== Trypanosoma brucei MKT1, Post-transcriptional regulator MKT1 [Q587E3] ==

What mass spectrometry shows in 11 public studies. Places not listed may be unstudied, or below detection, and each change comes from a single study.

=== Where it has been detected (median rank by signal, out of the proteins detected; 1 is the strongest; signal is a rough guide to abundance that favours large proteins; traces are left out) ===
• bloodstream-form parasites (Trypanosoma brucei brucei with Mus musculus)	rank 200 of 5300 (1 study)
• bloodstream form	rank 330 of 3900 (1 study)
• cultured cells	rank 440 of 3500 (7 studies, 190 to 680)

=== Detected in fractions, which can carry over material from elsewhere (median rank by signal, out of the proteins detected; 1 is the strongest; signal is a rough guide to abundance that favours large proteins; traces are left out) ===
• cultured cells, mitochondria-enriched fraction	rank 580 of 3000 (1 study)

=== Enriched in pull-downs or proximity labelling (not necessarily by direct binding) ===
• KAP68 pull-down vs wild-type control pull-down [anti-tag immunoprecipitates from sonicated digitonin-enriched organelles of Trypanosoma brucei procyclic cells]: 2.5× (n=4, technical repeats)